# Wdr37 (WD repeat-containing protein 37) in Mus musculus [Q8CBE3]

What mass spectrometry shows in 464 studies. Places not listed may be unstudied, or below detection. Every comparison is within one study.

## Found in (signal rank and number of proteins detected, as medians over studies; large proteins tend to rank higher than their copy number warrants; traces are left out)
* circle of Willis: no. 400 of 4000 (1 study)
* midbrain: no. 520 of 5100 (1 study)
* mini-oocytes: no. 680 of 6000 (1 study)
* naive CD4+ T cells: no. 780 of 4200 (2 studies, 740 to 820)
* hypothalamus: no. 760 of 3900 (9 studies, middle half 730 to 990)
* cultured hippocampal neurons: no. 830 of 4400 (1 study)
* spermatocytes: no. 1100 of 7000 (1 study)
* thalamus: no. 920 of 5200 (2 studies, 840 to 1000)
* ventral tegmental area: no. 740 of 3200 (1 study)
* prefrontal cortex: no. 990 of 5600 (4 studies, 620 to 1300)
* striatum: no. 950 of 4900 (10 studies, middle half 790 to 1200)
* frontal cortex: no. 1100 of 5400 (2 studies, 900 to 1200)
* brain: no. 1000 of 4400 (45 studies, middle half 770 to 1200)
* cortical neurons (Mus musculus with West Nile virus): no. 1000 of 4800 (1 study)
* cerebral cortex: no. 1000 of 4500 (15 studies, middle half 720 to 1400)
* hippocampus: no. 1000 of 4200 (44 studies, middle half 790 to 1300)
* spermatogonia: no. 1200 of 5900 (2 studies, 860 to 1600)
* medial prefrontal cortex: no. 810 of 2400 (1 study)
* mixed forebrain culture: no. 960 of 3300 (1 study)
* MH22a cells: no. 1400 of 6300 (1 study)
* primary neurons: no. 1700 of 9200 (1 study)
* hippocampal neurons: no. 1500 of 7300 (2 studies, 1400 to 1600)
* neural retina: no. 1500 of 6200 (2 studies, 1200 to 1700)
* cortex: no. 1200 of 4200 (3 studies, 1200 to 2700)
* corpus callosum: no. 1400 of 5100 (2 studies, 1100 to 1700)
* spinal cord macrophages: no. 1800 of 8400 (1 study)
* oocytes: no. 1200 of 3700 (3 studies, 960 to 2200)
* forebrain excitatory neurons: no. 1400 of 4700 (1 study)
* cortical neurons: no. 1500 of 5200 (8 studies, middle half 1400 to 1800)
* dentate gyrus granule cell layer: no. 1300 of 3700 (1 study)
* cortico-hippocampal neurons: no. 1300 of 3800 (1 study)
* hippocampal CA pyramidal cell layer: no. 1300 of 3800 (1 study)
* activated CD4+ T cells: no. 1400 of 4600 (2 studies, 1300 to 1600)
* retina: no. 1500 of 4500 (10 studies, middle half 1300 to 1800)
* nucleus accumbens: no. 900 of 1700 (4 studies, 620 to 1100)
* cortical astrocytes: no. 1800 of 6500 (1 study)
* late 2-cell embryo: no. 1600 of 5200 (2 studies, 1400 to 1800)
* 4-cell embryo: no. 1300 of 3600 (2 studies, 1300 to 1400)
* full-grown oocytes: no. 1400 of 3800 (2 studies, 1200 to 1600)
* forebrain: no. 1500 of 4700 (2 studies, 930 to 2100)
* 8-cell embryo: no. 1400 of 3900 (2 studies, 1300 to 1400)
* pancreatic islets: no. 1700 of 5900 (5 studies, 1500 to 2400)
* Purkinje cells: no. 1100 of 2600 (1 study)
* glomeruli: no. 2200 of 9700 (1 study)
* MII oocytes: no. 1700 of 5200 (3 studies, 1300 to 2100)
* reticulocytes: no. 1000 of 1900 (1 study)
* neocortex: no. 1700 of 5100 (1 study)
* olfactory bulb: no. 1400 of 3600 (3 studies, 1300 to 1500)
* motor cortex: no. 1100 of 2100 (1 study)
* medial forebrain bundle: no. 930 of 1500 (1 study)
* fetal liver HSPCs: no. 1500 of 3800 (1 study)
* cerebellum: no. 1500 of 3600 (11 studies, middle half 1200 to 1600)
* brainstem: no. 1700 of 5000 (2 studies, 1500 to 2000)
* round spermatids: no. 1900 of 6100 (2 studies, 1700 to 2200)
* spinal cord: no. 1400 of 3400 (4 studies, 1200 to 1800)
* caudate putamen: no. 960 of 1500 (1 study)
* ventral mesencephalon: no. 970 of 1500 (1 study)
* embryonic cerebral cortex: no. 2000 of 6200 (2 studies, 1700 to 2300)
* soleus muscle: no. 1800 of 5000 (3 studies, 1200 to 2400)
* astrocytes: no. 2100 of 6800 (2 studies, 1100 to 3100)
* testis: no. 1900 of 5500 (8 studies, middle half 1700 to 2200)
* kidney glomerulus: no. 2400 of 8800 (1 study)
* late 1-cell embryo: no. 1900 of 5200 (2 studies, 1600 to 2200)
* cultured microglia: no. 2200 of 7000 (1 study)
* glomerular endothelial cells: no. 1700 of 4000 (1 study)
* mast cells: no. 2200 of 6600 (1 study)
* dentate gyrus: no. 1700 of 3800 (2 studies, 1600 to 1800)
* inhibitory forebrain neurons: no. 1700 of 3800 (1 study)
* embryo head: no. 2400 of 7400 (1 study)
* liver endothelial cells: no. 1800 of 4100 (1 study)
* NSC-34 cells: no. 2200 of 6300 (1 study)
* 2-cell embryo: no. 1300 of 2200 (1 study)
* cardiomyocytes: no. 2200 of 5800 (2 studies, 2000 to 2300)
* sublingual gland: no. 1800 of 3900 (1 study)
* podocytes: no. 2200 of 5500 (2 studies, 2100 to 2200)
* MutuDC cells: no. 2300 of 6400 (1 study)
* pancreas: no. 2500 of 7400 (2 studies, 2300 to 2700)
* heart left ventricle: no. 2100 of 5000 (3 studies, 1900 to 2500)
* submandibular gland: no. 1800 of 3900 (1 study)
* bone marrow-derived macrophages: no. 2300 of 6200 (8 studies, middle half 2100 to 2900)
* preosteoclasts: no. 2200 of 5600 (1 study)
* lung: no. 2400 of 6300 (15 studies, middle half 1800 to 2800)
* bEnd.3 cells: no. 2200 of 5300 (2 studies, 2200 to 2300)
* microglia: no. 2400 of 6300 (7 studies, 1700 to 3500)
* bone marrow neutrophils: no. 2000 of 4200 (1 study)
* subcutaneous adipose tissue: no. 2900 of 8700 (1 study)
* brain endothelial cells: no. 2300 of 5500 (3 studies, 1100 to 2900)
* blood basophils: no. 1900 of 3700 (1 study)
* ovary: no. 2600 of 6900 (2 studies, 2100 to 3100)
* T cells: no. 2500 of 6100 (3 studies, 1900 to 3800)
* anterior presomitic mesoderm: no. 2700 of 7500 (1 study)
* thymus: no. 2800 of 7800 (3 studies, 2200 to 2900)
* B16 cells: no. 2400 of 5600 (1 study)
* glomerulus: no. 2500 of 6100 (3 studies, 2300 to 3700)
* 1-cell embryo: no. 1600 of 2500 (1 study)
* B cells: no. 2500 of 6000 (3 studies, 1700 to 2800)
* MIN6 cells: no. 2500 of 5600 (2 studies, 1300 to 3600)
* femur: no. 2600 of 6200 (1 study)
* lung neutrophils: no. 2200 of 4200 (1 study)
* posterior presomitic mesoderm: no. 2900 of 7400 (1 study)
* oocytes and preimplantation embryos: no. 1700 of 2600 (1 study)
* somites: no. 2900 of 7500 (1 study)
* spinal cord stem cell cultures: no. 2400 of 4900 (1 study)
* dorsal root ganglion: no. 3000 of 7900 (3 studies, 1800 to 3100)
* CD4+ T cells: no. 2900 of 7100 (7 studies, 2000 to 3800)
* peritoneal macrophages: no. 2800 of 6800 (1 study)
* N9 microglia: no. 2700 of 6300 (1 study)
* peripheral nerve: no. 1900 of 2900 (1 study)
* liver sinusoidal endothelial cells: no. 2800 of 6500 (1 study)
* spleen B cells: no. 2700 of 5900 (2 studies, 2600 to 2800)
* IMG microglial cells: no. 3100 of 7700 (2 studies, 2200 to 4100)
* γδT17 cells: no. 2800 of 6100 (1 study)
* visceral adipose tissue: no. 2800 of 6300 (2 studies, 2700 to 2900)
* head: no. 2700 of 5800 (1 study)
* neuroblastoma tumor: no. 3200 of 8200 (2 studies, 3000 to 3500)
* peritoneal exudate cells: no. 2500 of 4700 (1 study)
* right atrium: no. 2700 of 5500 (1 study)
* sciatic nerve: no. 3000 of 6700 (4 studies, 2300 to 3500)
* lung tumor: no. 2700 of 5500 (1 study)
* bone marrow inflammatory monocytes: no. 2900 of 6700 (1 study)
* naive CD8+ T cells: no. 2500 of 4700 (2 studies, 2300 to 2600)
* forearm bone: no. 2900 of 6400 (1 study)
* cardiac outflow tract: no. 2900 of 6200 (1 study)
* iKras PDAC cells: no. 2600 of 5100 (1 study)
* marginal zone B cells: no. 2600 of 4900 (1 study)
* splenic marginal zone B cells: no. 2600 of 4900 (1 study)
* pelvis: no. 2900 of 6100 (1 study)
* right ventricle: no. 2700 of 5000 (2 studies, 2000 to 3300)
* CD8+ T cells: no. 3100 of 6800 (10 studies, middle half 2400 to 3900)
* spleen: no. 3100 of 6600 (11 studies, middle half 2400 to 3200)
* cytotoxic T cells: no. 3100 of 6700 (4 studies, 2800 to 3200)
* Th2 cells: no. 3200 of 7100 (1 study)
* activated B cells: no. 3400 of 7800 (2 studies, 3200 to 3600)
* bone marrow-derived dendritic cells: no. 2200 of 3200 (1 study)
* RAW264.7 cells: no. 2900 of 5700 (2 studies, 2800 to 3000)
* T-cell blasts: no. 2500 of 4100 (1 study)
* heart: no. 2600 of 4600 (17 studies, middle half 2100 to 2700)
* macrophages: no. 2900 of 5500 (2 studies, 2300 to 3400)
* thoracic aorta: no. 3500 of 7900 (1 study)
* embryo: no. 2900 of 5400 (2 studies, 2100 to 3700)
* gonadal white adipocytes: no. 3400 of 7600 (1 study)
* kidney tubules: no. 3100 of 6100 (2 studies, 3000 to 3100)
* blood myeloid cells: no. 3100 of 6000 (1 study)
* gonadal adipose tissue: no. 3200 of 6400 (1 study)
* pericytes: no. 2800 of 5000 (1 study)
* muscle: no. 2400 of 3500 (1 study)
* bone marrow monocytes: no. 2600 of 4100 (1 study)
* epididymal white adipose tissue: no. 3200 of 6200 (3 studies, 3000 to 3900)
* peritoneal mast cells: no. 2800 of 4700 (1 study)
* primary myoblasts: no. 3100 of 6000 (1 study)
* Paneth cells (Mus musculus with Salmonella enterica): no. 2700 of 4600 (1 study)
* brown adipose tissue: no. 3100 of 6000 (5 studies, 2100 to 3700)
* left atrium: no. 3000 of 5300 (2 studies, 2400 to 3500)
* natural killer cells: no. 2800 of 4600 (2 studies, 2700 to 2900)
* AML cells: no. 3100 of 5600 (1 study)
* blood progenitor cells: no. 3800 of 8300 (1 study)
* cortical GFP-negative cells: no. 2600 of 3900 (2 studies, 2100 to 3100)
* spinal cord neural stem cells: no. 3100 of 5400 (1 study)
* liver-recruited macrophages: no. 2900 of 4600 (1 study)
* muscle stem cells: no. 3500 of 6900 (1 study)
* Ba/F3 cells: no. 3100 of 5300 (2 studies)
* Neuro-2a cells: no. 3600 of 7200 (2 studies, 3400 to 3800)
* diaphragm: no. 3300 of 6100 (1 study)
* splenic red pulp macrophages: no. 3400 of 6400 (1 study)
* bone marrow: no. 3700 of 7600 (2 studies, 3100 to 4400)
* kidney: no. 3500 of 6600 (12 studies, middle half 2400 to 3700)
* skin fibroblasts: no. 3200 of 5400 (1 study)
* lymph node T cells: no. 3600 of 7000 (1 study)
* sperm: no. 3000 of 4600 (2 studies, 2700 to 3200)
* lung adenocarcinoma cells: no. 3300 of 5500 (1 study)
* fibroblasts: no. 4000 of 7900 (1 study)
* subcutaneous white adipose tissue: no. 3500 of 6100 (3 studies, 3400 to 3600)
* left ventricle: no. 3100 of 4900 (3 studies, 2000 to 3300)
* colon epithelial cells: no. 3900 of 7700 (1 study)
* BMA3.1A7 cells: no. 3300 of 5500 (1 study)
* embryonic stem cells: no. 3700 of 6800 (9 studies, middle half 3100 to 4600)
* immortalized bone marrow-derived macrophages: no. 3400 of 5700 (2 studies, 3200 to 3600)
* gastruloids: no. 3400 of 5500 (1 study)
* intestine: no. 4000 of 7600 (3 studies, 2800 to 4700)
* C2C12 cells: no. 3900 of 7200 (1 study)
* large intestine: no. 4000 of 7300 (1 study)
* liver: no. 3700 of 6500 (20 studies, middle half 3200 to 4200)
* lung fibroblasts: no. 3900 of 7100 (1 study)
* retinal progenitor cells: no. 3200 of 4700 (1 study)
* skeletal muscle: no. 3200 of 4600 (5 studies, 2100 to 5100)
* stomach: no. 4200 of 7700 (3 studies, 3500 to 4300)
* Th17 cells: no. 3700 of 6000 (1 study)
* NIH-3T3 cells: no. 3600 of 5500 (2 studies, 2900 to 4300)
* BV-2 cells: no. 4100 of 7100 (2 studies, 4100 to 4200)
* hematopoietic progenitor cells: no. 4000 of 6600 (1 study)
* proximal colon: no. 3800 of 5900 (1 study)
* small intestine: no. 3800 of 6000 (2 studies, 3500 to 4200)
* tenocytes: no. 4000 of 6200 (1 study)
* distal colon: no. 3900 of 6000 (1 study)
* hippocampal graft (Homo sapiens with Mus musculus): no. 4500 of 7600 (1 study)
* cancer-associated fibroblasts: no. 3900 of 5500 (1 study)
* LM3 cells: no. 4000 of 5800 (1 study)
* embryonic fibroblasts: no. 4400 of 6900 (10 studies, middle half 3600 to 4700)
* ileum: no. 4200 of 6100 (1 study)
* adipose tissue: no. 4400 of 6500 (1 study)
* pluripotent stem cells: no. 4800 of 7000 (1 study)
* pancreatic cancer cells: no. 4900 of 7100 (1 study)
* ML-1 cells: no. 4900 of 7000 (1 study)
* colon: no. 5600 of 8800 (3 studies, 4300 to 5800)

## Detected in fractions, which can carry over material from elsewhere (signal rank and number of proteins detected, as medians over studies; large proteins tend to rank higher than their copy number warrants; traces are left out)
* leptotene/zygotene spermatocytes, chromatin: no. 390 of 1700 (1 study)
* cerebral cortex, synaptic fraction: no. 410 of 1700 (1 study)
* hippocampus, autophagic vesicles: no. 440 of 1800 (1 study)
* brain, synaptoneurosomes: no. 700 of 4300 (1 study)
* blood plasma, extracellular vesicles: no. 450 of 1500 (1 study)
* striatum, synaptosomes: no. 1200 of 7800 (1 study)
* frontal cortex, synaptosomes: no. 740 of 3000 (1 study)
* cerebral cortex, synaptosomes: no. 1100 of 6400 (2 studies, 980 to 1200)
* cerebral cortex, cytosol: no. 1300 of 8200 (1 study)
* hippocampus, cytosol: no. 1200 of 7800 (1 study)
* cerebral cortex, synaptoneurosomes: no. 1300 of 8600 (1 study)
* cortical neuron neurites, neurites: no. 960 of 4500 (1 study)
* hippocampus, P2 membrane fraction: no. 760 of 2900 (1 study)
* hippocampus, FACS-sorted mossy fiber synaptosomes: no. 700 of 2400 (1 study)
* heart, membranes: no. 740 of 2700 (1 study)
* synaptosomes: no. 790 of 3000 (1 study)
* hippocampus, synaptosomes: no. 1000 of 4900 (4 studies, 750 to 1200)
* inferior colliculus, synaptosome-enriched P2 fraction: no. 1200 of 4700 (1 study)
* brain microvessels, microvascular fragments: no. 1700 of 9100 (1 study)
* brain, membranes: no. 1200 of 3900 (3 studies, 860 to 1200)
* cortical neuron soma, soma: no. 1500 of 5800 (1 study)
* bone marrow, cytoplasm: no. 2000 of 7300 (1 study)

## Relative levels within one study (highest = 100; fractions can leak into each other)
* glomerular endothelial cells 100, podocytes 63, mesangial cells 34
* brain 100, kidney 26, liver 18
* cultured microglia 100, microglia 88, BV-2 cells 24
* brain 100, kidney 35, liver 32
* brain 100, lung 42, heart 29, spleen 27, down to liver 14
* dorsal spinal cord 100, dorsal root ganglion 40, sciatic nerve 35, paw skin 15

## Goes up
* membrane fraction of bone marrow cells from INR leukemic mice co-cultured with bone marrow endothelial cells; Compound 27 Elovl1 inhibitor (7 days) vs vehicle: 1.8× (n=3)
* decellularized extracellular matrix of colon from mice; DSS colitis day 38 vs healthy: 1.8× (n=5)
* mouse embryonic fibroblasts and early iPSC colonies during reprogramming with Yamanaka factors; day 3 vs day 0 of reprogramming, CYLD-deficient: 1.9× (n=3)
* mouse embryonic stem cell-derived gastruloids; 96 h vs 0 h: 1.5× (n=3)
* mouse embryonic stem cell-derived gastruloids; 120 h vs 0 h: 2× (n=3)
* liver of male C57BL/6 mice; NPLC0393 vs no NPLC0393, both with CCl4: 1.4× (n=3)
* cytoplasmic fraction of livers from 3-month-old C57BL/6 mice; hepatocyte-specific Atg7 knockout vs control: 2.1×
* oocyte-like cells (mini-oocytes) induced in culture from mouse embryonic stem cells vs fully grown oocytes collected from ovaries of mice; 4F mini-oocytes (day 21) vs in vivo fully grown oocytes: 2.1× (n=3)
* neocortex lysate of CD-1 mice; E15.5 vs E14: 1.7× (n=3)

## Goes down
* primary B cells from mouse lymph nodes; activated vs naive: 2.5× (n=3)
* B cells purified from lymph nodes of adult C57BL/6 mice; anti-IgM (40 h) vs naive: 1.8× (n=3)
* B cells purified from lymph nodes of adult C57BL/6 mice; anti-IgM + anti-CD40 (40 h) vs naive: 3.5× (n=3)
* B cells purified from lymph nodes of adult C57BL/6 mice; anti-IgM + anti-CD40 + IL-4 (40 h) vs naive: 2.4× (n=3)
* B cells purified from lymph nodes of adult C57BL/6 mice; anti-IgM + IL-4 (40 h) vs naive: 1.6× (n=3)
* bone marrow-derived macrophages from mice; LPS (48 h) vs untreated, wild type: 3.4× (n=3)
* mouse C2C12 myoblast cells; Psme3 siRNA vs control luciferase siRNA: 1.6× (n=2)
* primary CD4+ T cells from mice transduced with an empty vector; CD3/CD28 activation for 48 h vs non-stimulated, empty vector: 1.7× (n=4)
* CD8+ T cells from wild-type mice; CD3/CD28 stimulation for 48 h vs not stimulated, Foxk1 knockout: 1.9× (n=4)
* mouse E14Tg2a embryonic stem cells; 2iL to serum/LIF for 1 day vs 2iL: 1.9× (n=3)
* mouse E14Tg2a embryonic stem cells; 2iL to serum/LIF for 3 days vs 2iL: 1.6× (n=3)
* intestinal epithelial cells isolated from the colon of mice; wild-type Citrobacter rodentium infection vs uninfected: 1.3× (n=2)
* cytoplasmic fraction of livers from 3-month-old C57BL/6 mice; p62 T352A knock-in vs p62 wild type, both with hepatocyte Atg7 knockout: 2.8×

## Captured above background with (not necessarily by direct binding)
* anti-14-3-3θ pull-downs from cortex of 3-month-old mice vs rabbit IgG control pull-downs from cortex of 3-month-old mice; anti-14-3-3θ pull-down vs rabbit IgG pull-down in Cre control mice: 10× (n=12)
* anti-HDAC6 pull-downs from mouse fibroblast cells; HDAC6 pull-down in wild-type vs HDAC6 knockout cells, both unstressed: 2.2× (n=3)

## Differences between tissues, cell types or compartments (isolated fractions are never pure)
* Mus musculus; brain capillary fraction vs whole brain lysate: 2.7× lower (n=4)
* Mus musculus; isolated brain endothelial cells vs full brain tissue: 2.3× lower (n=4)
* Mus musculus; cerebellum vs frontal cortex: 1.7× lower (n=8)
* Mus musculus; dorsal spinal cord vs dorsal root ganglia: 2.5× higher (n=6)
* Mus musculus; kidney vs brain: 3.8× lower (n=2)
* Mus musculus; kidney vs brain: 2.9× lower (n=2)
* Mus musculus nuclear extract; kidney vs liver, ZT10: 3.1× higher (n=3)
* Mus musculus; liver vs brain: 5.4× lower (n=2)
* Mus musculus; liver vs brain: 3.2× lower (n=2)
* Mus musculus nuclear extract; lung vs liver, ZT7: 2.5× higher (n=3)
* Mus musculus nuclear extract; lung vs liver, ZT10: 3.5× higher (n=3)
* Mus musculus; mesangial cells vs endothelial cells: 2.9× lower (n=5)
* mouse neural stem cells; nucleus vs cytosol: 1.9× lower (n=4)
* heart tissue of mice; right atrium vs right ventricle: 1.7× lower (n=3)
* Mus musculus T-cell blasts; TIS vs parental cell lysate: 1.8× higher (n=3)
* Mus musculus T-cell blasts; exosomes vs parental cell lysate: 2.5× higher (n=3)
* Mus musculus T-cell blasts; TIS vs parental cell lysate: 3.5× higher (n=3)

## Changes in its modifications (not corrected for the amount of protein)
* S136 phosphorylation (Q8CBE3): hippocampus of 4-week-old mice; TrkC D240A;D242A knock-in vs wild type: 1.5× higher (n=4)
* S20 phosphorylation (Q8CBE3): isolated pancreatic islets of mice; norepinephrine (30 min) vs untreated: 1.6× lower (n=3)
* S22 phosphorylation (Q8CBE3): cultured hippocampal neurons from mouse embryos (DIV21); high KCl (56 mM, 5 min) vs low KCl (5.6 mM, 5 min): 2.1× higher (n=4)
* S24 phosphorylation (Q8CBE3): cortex of 4-6 week-old mice; TrkC D240A;D242A knock-in vs wild type: 1.3× lower (n=4)
* S30 phosphorylation (Q8CBE3): mouse Ba/F3 pro-B cells expressing JAK2; JAK2 V617F vs wild-type JAK2, both untreated: 2.5× lower (n=4)
* S30 phosphorylation (Q8CBE3): mouse Ba/F3 pro-B cells expressing JAK2; ruxolitinib and EPO vs EPO alone, wild-type JAK2: 1.6× lower (n=4)